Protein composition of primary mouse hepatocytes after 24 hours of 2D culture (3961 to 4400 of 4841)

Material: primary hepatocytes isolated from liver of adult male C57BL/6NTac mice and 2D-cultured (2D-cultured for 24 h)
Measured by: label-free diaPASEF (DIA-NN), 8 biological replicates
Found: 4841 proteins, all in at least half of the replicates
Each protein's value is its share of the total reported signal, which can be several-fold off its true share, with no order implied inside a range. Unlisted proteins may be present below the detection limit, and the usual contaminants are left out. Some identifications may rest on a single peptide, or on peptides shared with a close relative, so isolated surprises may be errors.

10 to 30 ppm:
Symbol,Protein name
Abhd5,1-acylglycerol-3-phosphate O-acyltransferase ABHD5
Acot9,"Acyl-coenzyme A thioesterase 9, mitochondrial"
Acsm2,"Acyl-coenzyme A synthetase ACSM2, mitochondrial"
Adck5,Uncharacterized aarF domain-containing protein kinase 5
Add3,Gamma-adducin
Adgre5,Adhesion G protein-coupled receptor E5
Agpat3,1-acyl-sn-glycerol-3-phosphate acyltransferase gamma
Akirin2,Akirin-2
Ankrd17,Ankyrin repeat domain-containing protein 17
Apcs,Serum amyloid P-component
Aqp9,Aquaporin-9
Araf,Serine/threonine-protein kinase A-Raf
Arg2,"Arginase-2, mitochondrial"
Arhgap1,Rho GTPase-activating protein 1
Arhgef5,Rho guanine nucleotide exchange factor 5
Arid1a,AT-rich interactive domain-containing protein 1A
Arl15,ADP-ribosylation factor-like protein 15
Asap2,"Arf-GAP with SH3 domain, ANK repeat and PH domain-containing protein 2"
Atf1,Cyclic AMP-dependent transcription factor ATF-1
Atp6v1d,V-type proton ATPase subunit D
B4galt1,"Beta-1,4-galactosyltransferase 1"
Basp1,Brain acid soluble protein 1
Bcl9l,B-cell CLL/lymphoma 9-like protein
Bcs1l,Mitochondrial chaperone BCS1
Bin3,Bridging integrator 3
Bles03,UPF0696 protein C11orf68 homolog
Brap,BRCA1-associated protein
Brcc3,Lys-63-specific deubiquitinase BRCC36
Btc,Probetacellulin
Bysl,Bystin
C1galt1,Glycoprotein-N-acetylgalactosamine 3-beta-galactosyltransferase 1
Camk2g,Calcium/calmodulin-dependent protein kinase type II subunit gamma
Cbfb,Core-binding factor subunit beta
Cblb,E3 ubiquitin-protein ligase CBL-B
Cbll1,E3 ubiquitin-protein ligase Hakai
Ccdc134,Coiled-coil domain-containing protein 134
Cdkn2aipnl,CDKN2AIP N-terminal-like protein
Cebpz,CCAAT/enhancer-binding protein zeta
Cebpzos,Protein CEBPZOS
Chid1,Chitinase domain-containing protein 1
Cic,Protein capicua homolog
Cog4,Conserved oligomeric Golgi complex subunit 4
Col12a1,Collagen alpha-1(XII) chain
Commd1,COMM domain-containing protein 1
Comtd1,Catechol O-methyltransferase domain-containing protein 1
Coro7,Coronin-7
Cpsf7,Cleavage and polyadenylation specificity factor subunit 7
Crcp,DNA-directed RNA polymerase III subunit RPC9
Csnk2a2,Casein kinase II subunit alpha'
Ctcf,Transcriptional repressor CTCF
Cul5,Cullin-5
Cyp20a1,Cytochrome P450 20A1
Dcaf7,DDB1- and CUL4-associated factor 7
Dcn,Decorin
Dctn6,Dynactin subunit 6
Dennd10,DENN domain-containing protein 10
Dgcr8,Microprocessor complex subunit DGCR8
Dnajc28,DnaJ homolog subfamily C member 28
Dst,Dystonin
Ebag9,Receptor-binding cancer antigen expressed on SiSo cells
Edem3,ER degradation-enhancing alpha-mannosidase-like protein 3
Eif1ax,"Eukaryotic translation initiation factor 1A, X-chromosomal"
Eif4enif1,Eukaryotic translation initiation factor 4E transporter
Elovl5,Very long chain fatty acid elongase 5
Endod1,Endonuclease domain-containing 1 protein
Entpd1,Ectonucleoside triphosphate diphosphohydrolase 1
Esyt1,Extended synaptotagmin-1
Etfbkmt,Electron transfer flavoprotein beta subunit lysine methyltransferase
Exoc1,Exocyst complex component 1
Exoc5,Exocyst complex component 5
Fadd,FAS-associated death domain protein
Faf1,FAS-associated factor 1
Fam193a,Protein FAM193A
Fam210a,Protein FAM210A
Fgd4,"FYVE, RhoGEF and PH domain-containing protein 4"
Foxo1,Forkhead box protein O1
Fsaf1,40S small subunit processome assembly factor 1
Fto,Alpha-ketoglutarate-dependent dioxygenase FTO
Fuom,Fucose mutarotase
Fxr2,RNA-binding protein FXR2
G6pdx,Glucose-6-phosphate 1-dehydrogenase X
Galc,Galactocerebrosidase
Gapvd1,GTPase-activating protein and VPS9 domain-containing protein 1
Gga2/Gga1,ADP-ribosylation factor-binding protein GGA2
Ggh,Gamma-glutamyl hydrolase
Gnaq,Guanine nucleotide-binding protein G(q) subunit alpha
Gorasp1,Golgi reassembly-stacking protein 1
H2-Q7/H2-Q9,"H-2 class I histocompatibility antigen, Q7 alpha chain"
Hars2,"Histidine--tRNA ligase, mitochondrial"
Hmbs,Porphobilinogen deaminase
Hnf1a,Hepatocyte nuclear factor 1-alpha
Hnf4a,Hepatocyte nuclear factor 4-alpha
Hpgd,15-hydroxyprostaglandin dehydrogenase [NAD(+)]
Hpse,Heparanase
Ifih1,Interferon-induced helicase C domain-containing protein 1
Igkc,Immunoglobulin kappa constant
Ikbkb,Inhibitor of nuclear factor kappa-B kinase subunit beta
Il17ra,Interleukin-17 receptor A
Ilf2,Interleukin enhancer-binding factor 2
Inpp5b,"Type II inositol 1,4,5-trisphosphate 5-phosphatase"
Ints12,Integrator complex subunit 12
Ints5,Integrator complex subunit 5
Ipo9,Importin-9
Irs2,Insulin receptor substrate 2
Itsn2,Intersectin-2
Kctd5,BTB/POZ domain-containing protein KCTD5
Klhdc4,Kelch domain-containing protein 4
Kri1,Protein KRI1 homolog
Letmd1,LETM1 domain-containing protein 1
Lman2l,VIP36-like protein
Lpgat1,Acyl-CoA:lysophosphatidylglycerol acyltransferase 1
Maco1,Macoilin
Magi3,"Membrane-associated guanylate kinase, WW and PDZ domain-containing protein 3"
Man1b1,"Endoplasmic reticulum mannosyl-oligosaccharide 1,2-alpha-mannosidase"
Mapk9,Mitogen-activated protein kinase 9
Mcl1,Induced myeloid leukemia cell differentiation protein Mcl-1 homolog
Mcmbp,Mini-chromosome maintenance complex-binding protein
Med7,Mediator of RNA polymerase II transcription subunit 7
Mettl3,N(6)-adenosine-methyltransferase catalytic subunit METTL3
Mfn1,Mitofusin-1
Mgat1,"Alpha-1,3-mannosyl-glycoprotein 2-beta-N-acetylglucosaminyltransferase"
Mgll,Monoglyceride lipase
Mier3,Mesoderm induction early response protein 3
Mindy3,Ubiquitin carboxyl-terminal hydrolase MINDY-3
Mkrn1,E3 ubiquitin-protein ligase makorin-1
Mkrn2,E3 ubiquitin-protein ligase makorin-2
Mlkl,Mixed lineage kinase domain-like protein
Mrpl2,Large ribosomal subunit protein uL2m
Mrps18a,Large ribosomal subunit protein mL66
Msmo1,Methylsterol monooxygenase 1
Msrb1,Methionine-R-sulfoxide reductase B1
Mtnd5,NADH-ubiquinone oxidoreductase chain 5
Mtor,Serine/threonine-protein kinase mTOR
Myl6b,Myosin light chain 6B
Nifk,MKI67 FHA domain-interacting nucleolar phosphoprotein
Nudt16,U8 snoRNA-decapping enzyme
Nudt2,Bis(5'-nucleosyl)-tetraphosphatase [asymmetrical]
Nup155,Nuclear pore complex protein Nup155
Osgep,tRNA N6-adenosine threonylcarbamoyltransferase
Otud5,OTU domain-containing protein 5
Oxa1l,Mitochondrial inner membrane protein OXA1L
Pabir1,P2R1A-PPP2R2A-interacting phosphatase regulator 1
Papola,Poly(A) polymerase alpha
Parp4,Protein mono-ADP-ribosyltransferase PARP4
Pde3b,"cGMP-inhibited 3',5'-cyclic phosphodiesterase 3B"
Pdk2,"[Pyruvate dehydrogenase (acetyl-transferring)] kinase isozyme 2, mitochondrial"
Pex13,Peroxisomal membrane protein PEX13
Pex26,Peroxisome assembly protein 26
Phkg2,"Phosphorylase b kinase gamma catalytic chain, liver/testis isoform"
Pi4k2a,Phosphatidylinositol 4-kinase type 2-alpha
Pinx1,PIN2/TERF1-interacting telomerase inhibitor 1
Pla2g15,Lysosomal phospholipase A and acyltransferase
Plekho2,Pleckstrin homology domain-containing family O member 2
Plscr3,Phospholipid scramblase 3
Polr2b,DNA-directed RNA polymerase II subunit RPB2
Ppp1r13l,RelA-associated inhibitor
Prkaca,cAMP-dependent protein kinase catalytic subunit alpha
Prkrip1,PRKR-interacting protein 1
Prpf19,Pre-mRNA-processing factor 19
Prune1,Exopolyphosphatase PRUNE1
Ptbp3,Polypyrimidine tract-binding protein 3
Ptp4a2/Ptp4a1,Protein tyrosine phosphatase type IVA 2
Ptpmt1,Phosphatidylglycerophosphatase and protein-tyrosine phosphatase 1
Pus1,Pseudouridylate synthase 1 homolog
Q3UPC7,Uncharacterized protein KIAA0825 homolog
Q80X32,UPF0461 protein C5orf24 homolog
Q922M7,Ashwin
Q9CWB7,Glutaredoxin-like protein C5orf63 homolog
Rab4a,Ras-related protein Rab-4A
Ranbp9,Ran-binding protein 9
Rcc2,Protein RCC2
Rchy1,RING finger and CHY zinc finger domain-containing protein 1
Rela,Transcription factor p65
Rnf11,RING finger protein 11
Rsrc1,Serine/Arginine-related protein 53
Rufy1,RUN and FYVE domain-containing protein 1
Saa4,Serum amyloid A-4 protein
Sart3,"Spliceosome associated factor 3, U4/U6 recycling protein"
Seh1l,Nucleoporin SEH1
Sh3d19,SH3 domain-containing protein 19
Sike1,Suppressor of IKBKE 1
Sirt2,NAD-dependent protein deacetylase sirtuin-2
Slc12a4,Solute carrier family 12 member 4
Slc16a3,Monocarboxylate transporter 4
Slc17a2,Sodium-dependent phosphate transport protein 3
Slc25a16,Solute carrier family 25 member 16
Slc25a25,Mitochondrial adenyl nucleotide antiporter SLC25A25
Slc35b2,Adenosine 3'-phospho 5'-phosphosulfate transporter 1
Slc35d1,Nucleotide sugar transporter SLC35D1
Slc39a4,Zinc transporter ZIP4
Slc4a7,Sodium bicarbonate cotransporter 3
Smad4,Mothers against decapentaplegic homolog 4
Smap2,Stromal membrane-associated protein 2
Spen,Msx2-interacting protein
Spryd7,SPRY domain-containing protein 7
Srd5a1,3-oxo-5-alpha-steroid 4-dehydrogenase 1
St6gal1,"Beta-galactoside alpha-2,6-sialyltransferase 1"
Stard4,StAR-related lipid transfer protein 4
Stat2,Signal transducer and activator of transcription 2
Stat3,Signal transducer and activator of transcription 3
Sumf1,Formylglycine-generating enzyme
Sympk,Symplekin
Tars2,"Threonine--tRNA ligase, mitochondrial"
Tbcd,Tubulin-specific chaperone D
Tdrkh,Tudor and KH domain-containing protein
Tex10,Testis-expressed protein 10
Tfe3,Transcription factor E3
Tmbim1,Protein lifeguard 3
Tmem131,Transmembrane protein 131
Tmem150a,Transmembrane protein 150A
Tmem63b,Mechanosensitive cation channel TMEM63B
Tmlhe,"Trimethyllysine dioxygenase, mitochondrial"
Tmprss6,Transmembrane protease serine 6
Tomm40,Mitochondrial import receptor subunit TOM40 homolog
Tradd,Tumor necrosis factor receptor type 1-associated DEATH domain protein
Uba6,Ubiquitin-like modifier-activating enzyme 6
Ube2j1,Ubiquitin-conjugating enzyme E2 J1
Ubr7,Putative E3 ubiquitin-protein ligase UBR7
Uqcc1,Ubiquinol-cytochrome c reductase complex assembly factor 1
Usf1/Usf2,Upstream stimulatory factor 1
Usp19,Ubiquitin carboxyl-terminal hydrolase 19
Usp24,Ubiquitin carboxyl-terminal hydrolase 24
Usp25,Ubiquitin carboxyl-terminal hydrolase 25
Vars2,"Valine--tRNA ligase, mitochondrial"
Vrk3,Serine/threonine-protein kinase VRK3
Wapl,Wings apart-like protein homolog
Wdr12,Ribosome biogenesis protein WDR12
Xpo5,Exportin-5
Yars2,"Tyrosine--tRNA ligase, mitochondrial"
Zc3h13,Zinc finger CCCH domain-containing protein 13
Zfp36,mRNA decay activator protein ZFP36
Zhx1,Zinc fingers and homeoboxes protein 1
Znf219,Zinc finger protein 219
Znf524,Zinc finger protein 524

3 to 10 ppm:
Gene,Protein
Aamdc,Mth938 domain-containing protein
Abcb8,Mitochondrial potassium channel ATP-binding subunit
Afm,Afamin
Alg2,"Alpha-1,3/1,6-mannosyltransferase ALG2"
Alkbh7,"Alpha-ketoglutarate-dependent dioxygenase alkB homolog 7, mitochondrial"
Amdhd2,N-acetylglucosamine-6-phosphate deacetylase
Anapc13,Anaphase-promoting complex subunit 13
Arhgap35,Rho GTPase-activating protein 35
Ark2n,Protein ARK2N
Arsg,Arylsulfatase G
Ascc1,Activating signal cointegrator 1 complex subunit 1
Ate1,Arginyl-tRNA--protein transferase 1
Atf2,Cyclic AMP-dependent transcription factor ATF-2
Atp6ap2,Renin receptor
Atpaf2,ATP synthase mitochondrial F1 complex assembly factor 2
Bcl2l11,Bcl-2-like protein 11
Bcr,Breakpoint cluster region protein
Bhlhe40,Class E basic helix-loop-helix protein 40
Brd8,Bromodomain-containing protein 8
Bzw1,eIF5-mimic protein 2
C8g,Complement component C8 gamma chain
Ccdc127,Coiled-coil domain-containing protein 127
Ccnt1,Cyclin-T1
Cd151,CD151 antigen
Cdc14a,Dual specificity protein phosphatase CDC14A
Cdhr5,Cadherin-related family member 5
Cdkn2b,Cyclin-dependent kinase 4 inhibitor B
Ciao1,Probable cytosolic iron-sulfur protein assembly protein CIAO1
Cinp,Cyclin-dependent kinase 2-interacting protein
Cks2,Cyclin-dependent kinases regulatory subunit 2
Cldn12,Claudin-12
Cnot1,CCR4-NOT transcription complex subunit 1
Cnot2,CCR4-NOT transcription complex subunit 2
Cog7,Conserved oligomeric Golgi complex subunit 7
Cops7a,COP9 signalosome complex subunit 7a
Coro1c,Coronin-1C
Cox7a1,"Cytochrome c oxidase subunit 7A1, mitochondrial"
Cpsf3,Cleavage and polyadenylation specificity factor subunit 3
Cradd,Death domain-containing protein CRADD
Crat,Carnitine O-acetyltransferase
Csf1,Macrophage colony-stimulating factor 1
Ctbs,Di-N-acetylchitobiase
Cul3,Cullin-3
Cyfip1,Cytoplasmic FMR1-interacting protein 1
Cyp39a1,24-hydroxycholesterol 7-alpha-hydroxylase
Cyrib,CYFIP-related Rac1 interactor B
Dars2,"Aspartate--tRNA ligase, mitochondrial"
Dcaf8,DDB1- and CUL4-associated factor 8
Ddx28,Probable ATP-dependent RNA helicase DDX28
Dmac2,Distal membrane-arm assembly complex protein 2
Dnajb14,DnaJ homolog subfamily B member 14
Dnajc17,DnaJ homolog subfamily C member 17
Eno2,Gamma-enolase
Erf,ETS domain-containing transcription factor ERF
Erlin1,Erlin-1
Ets2,Protein C-ets-2
Exoc6,Exocyst complex component 6
Exosc7,Exosome complex exonuclease RRP42
Fam168a,Protein FAM168A
Fam177a1,Protein FAM177A1
Fbn1,Fibrillin-1
Fbxo30,F-box only protein 30
Fbxo7,F-box only protein 7
Fhip1b,FHF complex subunit HOOK-interacting protein 1B
Folr2,Folate receptor beta
Fosl2,Fos-related antigen 2
Foxj3,Forkhead box protein J3
Foxp1,Forkhead box protein P1
Fundc2,FUN14 domain-containing protein 2
Gab1,GRB2-associated-binding protein 1
Gabpb2,GA-binding protein subunit beta-2
Gfra1,GDNF family receptor alpha-1
Gmppa,Mannose-1-phosphate guanylyltransferase regulatory subunit alpha
Gnl1,Guanine nucleotide-binding protein-like 1
Gpatch4,G patch domain-containing protein 4
Gpcpd1,Glycerophosphocholine phosphodiesterase GPCPD1
Gse1,Genetic suppressor element 1
Gtf3c2,General transcription factor 3C polypeptide 2
Hacd2,Very-long-chain (3R)-3-hydroxyacyl-CoA dehydratase 2
Ifi27l2b,Interferon alpha-inducible protein 27-like protein 2B
Ifi30,Gamma-interferon-inducible lysosomal thiol reductase
Il1rap,Interleukin-1 receptor accessory protein
Ilkap,Integrin-linked kinase-associated serine/threonine phosphatase 2C
Impdh1,Inosine-5'-monophosphate dehydrogenase 1
Ing3,Inhibitor of growth protein 3
Iqsec1,IQ motif and SEC7 domain-containing protein 1
Khdc4,KH homology domain-containing protein 4
Kif2a,Kinesin-like protein KIF2A
L3hypdh,Trans-L-3-hydroxyproline dehydratase
Mafg,Transcription factor MafG
Mdc1,Mediator of DNA damage checkpoint protein 1
Med22,Mediator of RNA polymerase II transcription subunit 22
Mnt,Max-binding protein MNT
Mrgbp,MRG/MORF4L-binding protein
Mrpl3,Large ribosomal subunit protein uL3m
mt-Co3,Cytochrome c oxidase subunit 3
Mylk,"Myosin light chain kinase, smooth muscle"
Mzt1,Mitotic-spindle organizing protein 1
Naa35,"N-alpha-acetyltransferase 35, NatC auxiliary subunit"
Naa40,N-alpha-acetyltransferase 40
Nab1,NGFI-A-binding protein 1
Nars2,Asparaginyl-tRNA synthetase
Nbr1,Next to BRCA1 gene 1 protein
Ndst1,Bifunctional heparan sulfate N-deacetylase/N-sulfotransferase 1
Ndufaf6,"NADH dehydrogenase (ubiquinone) complex I, assembly factor 6"
Nek9,Serine/threonine-protein kinase Nek9
Nfyc,Nuclear transcription factor Y subunit gamma
Nup210,Nuclear pore membrane glycoprotein 210
Nxf1,Nuclear RNA export factor 1
Oas1a,2'-5'-oligoadenylate synthase 1A
Otulin,Ubiquitin thioesterase otulin
P01786,Ig heavy chain V region MOPC 47A
Parp12,Protein mono-ADP-ribosyltransferase PARP12
Pars2,"Probable proline--tRNA ligase, mitochondrial"
Patj,InaD-like protein
Pbxip1,Pre-B-cell leukemia transcription factor-interacting protein 1
Pdzd8,PDZ domain-containing protein 8
Per1,Period circadian protein homolog 1
Pex11b,Peroxisomal membrane protein 11B
Pex11g,Peroxisomal membrane protein 11C
Pgm2,Phosphopentomutase
Pid1,"PTB-containing, cubilin and LRP1-interacting protein"
Pigs,GPI-anchor transamidase component PIGS
Pisd,"Phosphatidylserine decarboxylase proenzyme, mitochondrial"
Pkn2,Serine/threonine-protein kinase N2
Plscr1,Phospholipid scramblase 1
Podxl,Podocalyxin
Polr1f,DNA-directed RNA polymerase I subunit RPA43
Ppan,Suppressor of SWI4 1 homolog
Ppp1r8,Nuclear inhibitor of protein phosphatase 1
Ppp5c,Serine/threonine-protein phosphatase 5
Psmb9,Proteasome subunit beta type-9
Psmd10,26S proteasome non-ATPase regulatory subunit 10
Ptpn6,Tyrosine-protein phosphatase non-receptor type 6
Pum1,Pumilio homolog 1
Pus7,Pseudouridylate synthase 7 homolog
Rab22a/Rab31,Ras-related protein Rab-22A
Rab3ip,Rab-3A-interacting protein
Rbfox2/Rbfox1,RNA binding protein fox-1 homolog 2
Rbmx,"RNA-binding motif protein, X chromosome"
Rhpn2,Rhophilin-2
Rlim,E3 ubiquitin-protein ligase RLIM
Rnf5,E3 ubiquitin-protein ligase RNF5
Rps6kb1,Ribosomal protein S6 kinase beta-1
Rpusd1,RNA pseudouridylate synthase domain-containing protein 1
Rsrp1,Arginine/serine-rich protein 1
S100a16,Protein S100-A16
Sarg,Specifically androgen-regulated gene protein
Scaf4,SR-related and CTD-associated factor 4
Selenop,Selenoprotein P
Sema4g,Semaphorin-4G
Serpina6,Corticosteroid-binding globulin
Serpinh1,Serpin H1
Sfmbt2,Scm-like with four MBT domains protein 2
Slc12a9,Solute carrier family 12 member 9
Slco2b1,Solute carrier organic anion transporter family member 2B1
Smarca4/Smarca2,SWI/SNF-related matrix-associated actin-dependent regulator of chromatin subfamily A member 4
Sp3,Transcription factor Sp3
Srp9,Signal recognition particle 9 kDa protein
Srpk1,SRSF protein kinase 1
Stab2,Stabilin-2
Stim2,Stromal interaction molecule 2
Stk25,Serine/threonine-protein kinase 25
Stk38,Serine/threonine-protein kinase 38
Stmp1,Short transmembrane mitochondrial protein 1
Suco,SUN domain-containing ossification factor
Susd2,Sushi domain-containing protein 2
Tab1,TGF-beta-activated kinase 1 and MAP3K7-binding protein 1
Tab3,TGF-beta-activated kinase 1 and MAP3K7-binding protein 3
Taf10,Transcription initiation factor TFIID subunit 10
Tapbp,Tapasin
Tbc1d13,TBC1 domain family member 13
Tbc1d9b,TBC1 domain family member 9B
Tbk1,Serine/threonine-protein kinase TBK1
Tdrd3,Tudor domain-containing protein 3
Tefm,"Transcription elongation factor, mitochondrial"
Thoc3,THO complex subunit 3
Thoc5,THO complex subunit 5 homolog
Tial1,Nucleolysin TIAR
Timmdc1,"Complex I assembly factor TIMMDC1, mitochondrial"
Tmem186,Transmembrane protein 186
Tmem87b,Transmembrane protein 87B
Tpst1,Protein-tyrosine sulfotransferase 1
Trim47,E3 ubiquitin-protein ligase TRIM47
Trmt10a,tRNA methyltransferase 10 homolog A
Tsc22d4,TSC22 domain family protein 4
Ttc33,Tetratricopeptide repeat protein 33
Uba3,NEDD8-activating enzyme E1 catalytic subunit
Ubald1,UBA-like domain-containing protein 1
Ube2f,NEDD8-conjugating enzyme UBE2F
Ube2o,(E3-independent) E2 ubiquitin-conjugating enzyme UBE2O
Ube3a,Ubiquitin-protein ligase E3A
Ugt2a2/Ugt2a3,UDP-glucuronosyltransferase 2A2
Upf2,Regulator of nonsense transcripts 2
Vamp4,Vesicle-associated membrane protein 4
Virma,Protein virilizer homolog
Vnn3,Vascular non-inflammatory molecule 3
Yipf6,Protein YIPF6
Yrdc,Threonylcarbamoyl-AMP synthase
Ythdc1,YTH domain-containing protein 1
Ythdf1,YTH domain-containing family protein 1
Zc3h10,Zinc finger CCCH domain-containing protein 10
Zc3h8,Zinc finger CCCH domain-containing protein 8
Zfand5,AN1-type zinc finger protein 5
Zhx2,Zinc fingers and homeoboxes protein 2
Zmpste24,CAAX prenyl protease 1 homolog